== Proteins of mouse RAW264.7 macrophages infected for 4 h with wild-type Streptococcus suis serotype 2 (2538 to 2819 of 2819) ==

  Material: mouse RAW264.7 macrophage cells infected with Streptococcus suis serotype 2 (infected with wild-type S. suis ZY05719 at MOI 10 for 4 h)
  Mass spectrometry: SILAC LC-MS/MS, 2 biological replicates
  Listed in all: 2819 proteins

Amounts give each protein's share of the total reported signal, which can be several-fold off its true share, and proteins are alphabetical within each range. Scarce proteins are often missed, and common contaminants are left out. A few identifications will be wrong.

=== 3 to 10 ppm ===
gene	protein_name
Abcb7	Iron-sulfur clusters transporter ABCB7, mitochondrial
Abcd3	ATP-binding cassette sub-family D member 3
Acbd3	Golgi resident protein GCP60
Acbd5	Acyl-CoA-binding domain-containing protein 5
Ado	2-aminoethanethiol dioxygenase
Akr1e2	1,5-anhydro-D-fructose reductase
Aldh6a1	Methylmalonate-semialdehyde/malonate-semialdehyde dehydrogenase [acylating], mitochondrial
Anxa11	Annexin A11
Anxa6	Annexin A6
Ap1s2/Ap1s1/Ap1s3	AP-1 complex subunit sigma-2
Ap3s2	AP-3 complex subunit sigma-2
Apoo	MICOS complex subunit Mic26
Appl1	DCC-interacting protein 13-alpha
Arhgap27	Rho GTPase-activating protein 27
Asah1	Acid ceramidase
Asrgl1	Isoaspartyl peptidase/L-asparaginase
Atl2	Atlastin-2
Atpaf2	ATP synthase mitochondrial F1 complex assembly factor 2
Bloc1s1	Biogenesis of lysosome-related organelles complex 1 subunit 1
Bloc1s3	Biogenesis of lysosome-related organelles complex 1 subunit 3
C3	Complement C3
Camkk2	Calcium/calmodulin-dependent protein kinase kinase 2
Ccdc167	Coiled-coil domain-containing protein 167
Cdc16	Cell division cycle protein 16 homolog
Cdk5rap3	CDK5 regulatory subunit-associated protein 3
Cdk6	Cyclin-dependent kinase 6
Cebpb	CCAAT/enhancer-binding protein beta
Cep170	Centrosomal protein of 170 kDa
Cep55	Centrosomal protein of 55 kDa
Cert1	Ceramide transfer protein
Chchd1	Small ribosomal subunit protein mS37
Ciao1	Probable cytosolic iron-sulfur protein assembly protein CIAO1
Ckm	Creatine kinase M-type
Cks1b	Cyclin-dependent kinases regulatory subunit 1
Clpb	Mitochondrial disaggregase
Cnot8	CCR4-NOT transcription complex subunit 8
Cnpy4	Protein canopy homolog 4
Coa7	Cytochrome c oxidase assembly factor 7
Copg2	Coatomer subunit gamma-2
Coq5	2-methoxy-6-polyprenyl-1,4-benzoquinol methylase, mitochondrial
Crlf3	Cytokine receptor-like factor 3
Ctbp1	C-terminal-binding protein 1
Ctdp1	RNA polymerase II subunit A C-terminal domain phosphatase
Dctpp1	dCTP pyrophosphatase 1
Dcxr	L-xylulose reductase
Ddrgk1	DDRGK domain-containing protein 1
Ddx20	Probable ATP-dependent RNA helicase DDX20
Degs1	Sphingolipid delta(4)-desaturase DES1
Dnajb12	DnaJ homolog subfamily B member 12
Dtx3l	E3 ubiquitin-protein ligase DTX3L
Eif1ad	Probable RNA-binding protein EIF1AD
Eps15l1	Epidermal growth factor receptor substrate 15-like 1
Eps8	Epidermal growth factor receptor kinase substrate 8
Fkbp11	Peptidyl-prolyl cis-trans isomerase FKBP11
Fmnl2	Formin-like 2
Fmr1	Fragile X messenger ribonucleoprotein 1
Fnbp4	Formin-binding protein 4
Foxk2/Foxk1	Forkhead box protein K2
Ftsj3	pre-rRNA 2'-O-ribose RNA methyltransferase FTSJ3
Gak	Cyclin-G-associated kinase
Gemin2	Gem-associated protein 2
Gmpr	GMP reductase 1
Gne	Bifunctional UDP-N-acetylglucosamine 2-epimerase/N-acetylmannosamine kinase
Gnl2	Nucleolar GTP-binding protein 2
Golgb1	Golgb1 protein
Golim4	Golgi integral membrane protein 4
Gpatch4	G patch domain-containing protein 4
Gpx4	Phospholipid hydroperoxide glutathione peroxidase GPX4
Gtf2e1	General transcription factor IIE subunit 1
H3-5/H3-3a/H3c1/…	Histone H3.3C
Hdhd2	Haloacid dehalogenase-like hydrolase domain-containing protein 2
Hectd3	E3 ubiquitin-protein ligase HECTD3
Hells	Lymphocyte-specific helicase
Hibch	3-hydroxyisobutyryl-CoA hydrolase, mitochondrial
Hint2	Adenosine 5'-monophosphoramidase HINT2
Hspbp1	Hsp70-binding protein 1
Hspg2	Basement membrane-specific heparan sulfate proteoglycan core protein
Ifi204/Ifi211	Interferon-activable protein 204
Ifrd1	Interferon-related developmental regulator 1
Igf2r	Cation-independent mannose-6-phosphate receptor
Igsf8	Immunoglobulin superfamily member 8
Incenp	Inner centromere protein
Inf2	Inverted formin-2
Ints7	Integrator complex subunit 7
Ipo11	Importin-11
Irag1	Inositol 1,4,5-triphosphate receptor associated 1
Irf2bp2	Interferon regulatory factor 2-binding protein 2
Irf2bpl	Probable E3 ubiquitin-protein ligase IRF2BPL
Jak1	Tyrosine-protein kinase JAK1
Kif15	Kinesin-like protein KIF15
Kif2a	Kinesin-like protein KIF2A
Kpna6	Importin subunit alpha-7
Limd1	LIM domain-containing protein 1
Lpcat2	Lysophosphatidylcholine acyltransferase 2
Lzic	Protein LZIC
Mad1l1	Mitotic spindle assembly checkpoint protein MAD1
Mak16	Protein MAK16 homolog
Man2a1	Alpha-mannosidase 2
Maoa	Amine oxidase [flavin-containing] A
Map7d1	MAP7 domain-containing protein 1
Mapre2	Microtubule-associated protein RP/EB family member 2
Mbd3	Methyl-CpG-binding domain protein 3
Mdn1	Midasin
Mfsd1	Lysosomal dipeptide transporter MFSD1
Mgst3	Glutathione S-transferase 3, mitochondrial
Mitd1	MIT domain-containing protein 1
Mkln1	Muskelin
Mphosph6	M-phase phosphoprotein 6
Mrpl24	Large ribosomal subunit protein uL24m
Mrps18b	Small ribosomal subunit protein mS40
Mrps25	Small ribosomal subunit protein mS25
Mrps34	Small ribosomal subunit protein mS34
Mycbp2	E3 ubiquitin-protein ligase MYCBP2
Myo1g	Unconventional myosin-Ig
Myo9b	Unconventional myosin-IXb
Nanp	N-acylneuraminate-9-phosphatase
Ncoa5	Nuclear receptor coactivator 5
Ndufaf1	Complex I intermediate-associated protein 30, mitochondrial
Nelfe	Negative elongation factor E
Nme3	Nucleoside diphosphate kinase 3
Nrap	Nebulin-related-anchoring protein
Nsmce3	Non-structural maintenance of chromosomes element 3 homolog
Nt5c3b	7-methylguanosine phosphate-specific 5'-nucleotidase
Nup133	Nuclear pore complex protein Nup133
Nup58	Nucleoporin p58/p45
Nvl	Nuclear valosin-containing protein-like
Or2t26	Olfactory receptor MOR277-1
Osbp	Oxysterol-binding protein 1
Papss1	Bifunctional 3'-phosphoadenosine 5'-phosphosulfate synthase 1
Parvg	Gamma-parvin
Pbxip1	Pre-B-cell leukemia transcription factor-interacting protein 1
Pcyt2	Ethanolamine-phosphate cytidylyltransferase
Pds5b	Sister chromatid cohesion protein PDS5 homolog B
Pea15	Astrocytic phosphoprotein PEA-15
Pex11b	Peroxisomal membrane protein 11B
Pgm3	Phosphoacetylglucosamine mutase
Phf21b	PHD finger protein 21B
Pip5k1a	Phosphatidylinositol 4-phosphate 5-kinase type-1 alpha
Pnpo	Pyridoxine-5'-phosphate oxidase
Poc1a	POC1 centriolar protein homolog A
Polr1a	DNA-directed RNA polymerase I subunit RPA1
Polr3c	DNA-directed RNA polymerase III subunit RPC3
Pop4	Ribonuclease P protein subunit p29
Ppil3	Peptidyl-prolyl cis-trans isomerase-like 3
Ppip5k2/Ppip5k1	Inositol hexakisphosphate and diphosphoinositol-pentakisphosphate kinase 2
Prex1	Phosphatidylinositol 3,4,5-trisphosphate-dependent Rac exchanger 1 protein
Prkag1	5'-AMP-activated protein kinase subunit gamma-1
Prrc2a	Protein PRRC2A
Prrc2b	Protein PRRC2B
Ptp4a2/Ptp4a1	Protein tyrosine phosphatase type IVA 2
Ptprz1	Receptor-type tyrosine-protein phosphatase zeta
Rab34	Ras-related protein Rab-34
Rad21	Double-strand-break repair protein rad21 homolog
Rad50	DNA repair protein RAD50
Ranbp10	Ran-binding protein 10
Rbm19	Probable RNA-binding protein 19
Rbx1	E3 ubiquitin-protein ligase RBX1
Reps1	RalBP1-associated Eps domain-containing protein 1
Rer1	Protein RER1
Ric8a	Chaperone Ric-8A
Riok1	Serine/threonine-protein kinase RIO1
Ripk1	Receptor-interacting serine/threonine-protein kinase 1
Rnaseh2c	Ribonuclease H2 subunit C
Rnf20	E3 ubiquitin-protein ligase BRE1A
Rpa3	Replication protein A 14 kDa subunit
Rpp38	Ribonuclease P protein subunit p38
Rprd1a	Regulation of nuclear pre-mRNA domain-containing protein 1A
Rps19bp1	Active regulator of SIRT1
Safb2	Scaffold attachment factor B2
Scaf11	SR-related CTD-associated factor 11
Sdhc	Succinate dehydrogenase cytochrome b560 subunit, mitochondrial
Sec11c	Signal peptidase complex catalytic subunit SEC11C
Sec16a	Protein transport protein Sec16A
Sec63	Translocation protein SEC63 homolog
Sel1l	Protein sel-1 homolog 1
Selenof	Selenoprotein F
Serpinb9	Leukocyte elastase inhibitor
Shfl	Shiftless antiviral inhibitor of ribosomal frameshifting protein homolog
Slc25a20	Mitochondrial carnitine/acylcarnitine carrier protein
slc4a7	Sodium bicarbonate cotransporter 3
Snrpf	Small nuclear ribonucleoprotein F
Sos1	Son of sevenless homolog 1
Spart	Spartin
Sptlc2	Serine palmitoyltransferase 2
Sra1	Steroid receptor RNA activator 1
Syf2	Pre-mRNA-splicing factor SYF2
Sympk	Symplekin
Tacc3	Transforming acidic coiled-coil-containing protein 3
Timm29	Mitochondrial import inner membrane translocase subunit Tim29
Tm9sf3	Transmembrane 9 superfamily member 3
Tmco1	Calcium load-activated calcium channel
Tmed2	Transmembrane emp24 domain-containing protein 2
Tmed4	Transmembrane emp24 domain-containing protein 4
Tmem30a/Tmem30b	Cell cycle control protein 50A
Tmx3	Protein disulfide-isomerase TMX3
Trappc1	Trafficking protein particle complex subunit 1
Trappc12	Trafficking protein particle complex subunit 12
Trim56	E3 ubiquitin-protein ligase TRIM56
Trpm3	Transient receptor potential cation channel subfamily M member 3
Ube4b	Ubiquitin conjugation factor E4 B
Unc119	Protein unc-119 homolog A
Unc119b	Protein unc-119 homolog B
Usp24	Ubiquitin carboxyl-terminal hydrolase 24
Utp15	U3 small nucleolar RNA-associated protein 15 homolog
Utp25	U3 small nucleolar RNA-associated protein 25 homolog
Uxt	Protein UXT
Vamp7	Vesicle-associated membrane protein 7
Vps16	Vacuolar protein sorting-associated protein 16 homolog
Vps51	Vacuolar protein sorting-associated protein 51 homolog
Vwa8	von Willebrand factor A domain-containing protein 8
Washc1	WASH complex subunit 1
Wdr36	WD repeat domain 36
Wdr91	WD repeat-containing protein 91
Wtap	Pre-mRNA-splicing regulator WTAP
Wwp2	NEDD4-like E3 ubiquitin-protein ligase WWP2
Xab2	Pre-mRNA-splicing factor SYF1
Xrcc5	X-ray repair cross-complementing protein 5
Xrcc6	X-ray repair cross-complementing protein 6
Yy1	Transcriptional repressor protein YY1
Zbtb7a	Zinc finger and BTB domain-containing protein 7A
Zc3h4	Zinc finger CCCH domain-containing protein 4
Zfp36l2	mRNA decay activator protein ZFP36L2
Zmiz2	Zinc finger MIZ domain-containing protein 2
Znf511	Zinc finger protein 511
Znf638	Zinc finger protein 638
Znfx1	NFX1-type zinc finger-containing protein 1

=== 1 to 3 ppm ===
gene_name	protein_name
5031439G07Rik	Uncharacterized protein KIAA0930 homolog
A0A097PUG4	Anti-lox-1 15C4 light chain
Ankrd49	Ankyrin repeat domain-containing protein 49
Arl6	ADP-ribosylation factor-like protein 6
Ccdc88b	Coiled-coil domain-containing protein 88B
Cd2bp2	CD2 antigen cytoplasmic tail-binding protein 2
Chmp7	Charged multivesicular body protein 7
Cmtm7	CKLF-like MARVEL transmembrane domain-containing protein 7
Cog1	Conserved oligomeric Golgi complex subunit 1
Coq8a	Atypical kinase COQ8A, mitochondrial
Cstf1	Cleavage stimulation factor subunit 1
Ctps2	CTP synthase 2
Ddx31	ATP-dependent DNA helicase DDX31
Dglucy	D-glutamate cyclase, mitochondrial
Dock7	Dedicator of cytokinesis protein 7
Ehbp1l1	EH domain-binding protein 1-like protein 1
Exoc4	Exocyst complex component 4
Gid8	Glucose-induced degradation protein 8 homolog
Glmn	Glomulin
Gmip	GEM-interacting protein
Golga7	Golgin subfamily A member 7
Hscb	Iron-sulfur cluster co-chaperone protein HscB
Jpt1	Jupiter microtubule associated homolog 1
Kctd5	BTB/POZ domain-containing protein KCTD5
Lamc1	Laminin subunit gamma-1
Man2c1	Alpha-mannosidase 2C1
Med27	Mediator of RNA polymerase II transcription subunit 27
Mmtag2	Multiple myeloma tumor-associated protein 2 homolog
Mrpl58	Large ribosomal subunit protein mL62
Mtor	Serine/threonine-protein kinase mTOR
Mycbp	c-Myc-binding protein
Ncor1	Nuclear receptor corepressor 1
Neb	Nebulin
Nek9	Serine/threonine-protein kinase Nek9
Ntan1	Protein N-terminal asparagine amidohydrolase
Ntpcr	Cancer-related nucleoside-triphosphatase homolog
Nudt16l1	Tudor-interacting repair regulator protein
Oga	Protein O-GlcNAcase
Polr1g	DNA-directed RNA polymerase I subunit RPA34
Ptpn12	Tyrosine-protein phosphatase non-receptor type 12
Rabgef1	Rab5 GDP/GTP exchange factor
Rnf19b/Rnf19a	E3 ubiquitin-protein ligase RNF19B
Slc25a40	Mitochondrial glutathione transporter SLC25A40
Snx17	Sorting nexin-17
Sphk2	Sphingosine kinase 2
Strip1/Strip2	Striatin-interacting protein 1
Taco1	Translational activator of cytochrome c oxidase 1
Taf2	Transcription initiation factor TFIID subunit 2
Tap2	Antigen peptide transporter 2
Ube4a	Ubiquitin conjugation factor E4 A
Uros	Uroporphyrinogen-III synthase
Vps39	Vam6/Vps39-like protein

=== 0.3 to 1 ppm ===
gene	name
Cast	Calpastatin
Med22	Mediator of RNA polymerase II transcription subunit 22
Pxk	PX domain-containing protein kinase-like protein

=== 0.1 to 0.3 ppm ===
gene	protein_name
Sugct	Succinyl-CoA:glutarate CoA-transferase